ANT-G1 ADP,ATP carrier protein 1, mitochondrial in Triticum aestivum [Q41629]

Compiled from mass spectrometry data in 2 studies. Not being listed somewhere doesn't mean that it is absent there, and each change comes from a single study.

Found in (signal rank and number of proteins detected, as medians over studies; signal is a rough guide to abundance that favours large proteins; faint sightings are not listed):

• leaf; rank 680 of 4100 (1 study)
• root; rank 850 of 6100 (1 study)

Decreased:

• drought (20% PEG-6000, 8 days) vs control [leaves of hydroponically grown wheat seedlings (cultivar Leningradskaya 6)]: 1.4x (n=3)